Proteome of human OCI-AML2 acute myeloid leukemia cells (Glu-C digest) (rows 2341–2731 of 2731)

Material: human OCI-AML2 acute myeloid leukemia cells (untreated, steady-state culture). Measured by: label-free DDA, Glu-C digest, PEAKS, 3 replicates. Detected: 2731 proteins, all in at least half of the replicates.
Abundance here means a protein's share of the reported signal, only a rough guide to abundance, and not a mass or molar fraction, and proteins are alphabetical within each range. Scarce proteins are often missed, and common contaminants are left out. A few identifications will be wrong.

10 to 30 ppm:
ACSL5
ANGEL2
ANKRD13A
ANKRD17
ARAP1
ATF7IP
AVEN
BCL10
BOLA3
BSDC1
BUB1
C3orf38
CCDC25
CENPT
CHD7
COG2
COMMD10
COPS9
CSTF2
CTSH
CTSL
DHX38
DUS1L
ECI1
EMC10
EMSY
ESF1
FAH
FXR2
GOSR1
GSK3A
H1-3
HECTD3
HERC2
INTS6
IVNS1ABP
KHNYN
KIF21B
MAPK9
MNAT1
MOV10
MTA1
MTFR1
MTMR6
NAA30
NDUFAF6
NSD2
OTUD6B
PHF2
PHRF1
POC5
POLR1H
POMP
PPIL4
PTER
RAD23A
RAD51
RAD54L2
RARS2
RBM15B
RBMS1
RIOX2
RPS6KA3
RREB1
RYR1
SAP30BP
SGF29
SKIC2
SMAD4
TAF7
TFB2M
TRIP4
UQCC2
ZBTB33
ZKSCAN1

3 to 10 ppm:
AAMDC
AAMP
ABCC4
ABI2
ACO1
ACOT8
ACP1
ADD2
AFG2B
AGK
AGO2
ALAD
ALDH1L2
ALDH3B1
ANAPC1
ANAPC4
ANO6
ARID1B
ARID4A
ASAP1
ATP6V1C1
ATP6V1H
ATRIP
ATXN2L
AUP1
AVL9
BAZ2A
BCAT1
BCS1L
BICD2
BIRC6
BLOC1S5
BLTP3A
BORCS7
BTBD2
C11orf54
C15orf39
C17orf75
C1orf198
CAMSAP1
CASC3
CASP3
CASP4
CASP6
CCDC51
CCDC85C
CCDC93
CCNK
CCPG1
CD84
CDC40
CDCA2
CEBPB
CELF1
CEP131
CHTF18
CHURC1
CIAO1
CIC
CNDP2
CNGB1
CNNM4
COMMD8
COPS5
COX11
CPD
CPT1A
CRELD1
CRTC2
CSNK2A2
CSTF1
CTR9
CUL1
CUL5
CYB5A
DBN1
DCTN4
DDX31
DDX56
EDEM3
EFCAB14
EIF2B2
EIF2B4
EP400
ERC1
ESS2
FADS1
FAM98A
FANCD2
FANCI
FAR1
FASTKD5
FBXO28
FCHO1
FERMT3
FGFR1OP2
FHL1
GALE
GALNT7
GCC2
GCDH
GCLM
GHDC
GLS
GNL1
GPN1
GPN3
GSDME
GTF2B
GTF2E2
GTF3C3
HAUS7
HDAC4
HDAC6
HEATR3
HEBP1
HINT2
HK3
HNRNPC
HPRT1
HSDL2
ICAM3
ICE2
IFT80
IGFN1
INTS3
INTS4
IPO11
IPO8
IRAG2
IRF5
ITM2B
KANSL3
KIAA0319L
KIFC1
KMT2C
KTI12
LAMP1
LANCL1
LSP1
LTN1
MAP2K4
MAPKAPK2
MAPRE2
MARS2
MBD1
MCAT
MED17
MED8
MELTF
MEN1
METTL14
MGA
MIOS
MMRN1
MOB1B
MRM3
MRPL20
MRPL37
MRPL46
MRPL48
MSTO1
MTARC1
MTIF2
MTR
MTURN
MUS81
MVP
N4BP1
NAA35
NCAPD3
NCDN
NCSTN
NDUFAF4
NDUFAF7
NFATC2IP
NFYC
NOB1
NOSIP
NSUN6
NT5C3A
NUB1
NUFIP1
OTUD4
OVCA2
OXA1L
OXSM
PAIP1
PARP14
PATZ1
PDCD2L
PHACTR3
PIK3C3
PITPNC1
PLCB3
POLE4
POLG
POLR1C
POLR3A
PPFIA1
PRKD2
PSEN1
PTPN12
PTPN23
PTRH1
Q6ZSR9 (Uncharacterized protein FLJ45252)
RAB2A
RAB9A
RABGGTA
RAPGEF1
RBFA
RBM19
RBM5
RDH13
RFFL
RLIG1
RNF169
RNF214
RNGTT
RPTOR
SCAMP4
SCFD1
SCRN2
SCRN3
SEC24B
SEMA4D
SETDB1
SFSWAP
SH3BP1
SIRT1
SLC12A9
SLC19A1
SLC20A1
SLC25A10
SLC27A2
SLC2A5
SLU7
SMIM12
SMYD5
SP1
SPG7
SPPL2B
SPR
SPRYD4
SRCAP
SRPK2
STK38
STRIP1
SYNPO2
TAF4
TAF6
TAF6L
TANC1
TANK
TAPBP
TBC1D14
TBC1D2B
TERF2
THEMIS2
THOC7
TIMM21
TIMM23
TMED3
TMED5
TMEM214
TOR3A
TPMT
TRAFD1
TRAPPC12
TREX1
TRIR
TSC2
TTC27
TTF2
TTI1
TUBGCP3
TUT7
TXNIP
UBE2F
UBE2V1
UBL7
UBLCP1
UBXN2B
USP16
USP24
VEZF1
VLDLR
VPS11
VPS29
VPS52
WARS2
WDR3
WDR48
XRN1
XYLB
YTHDC2
ZC3H4
ZFC3H1
ZFYVE26
ZHX1
ZNF516
ZNF521
ZNF687
ZNF692
ZNF800

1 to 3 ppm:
ACTR6
AMPD3
CHID1
DHX8
GAMT
GPCPD1
HERC1
IFT74
JAK1
PCMTD1
TRAF3IP3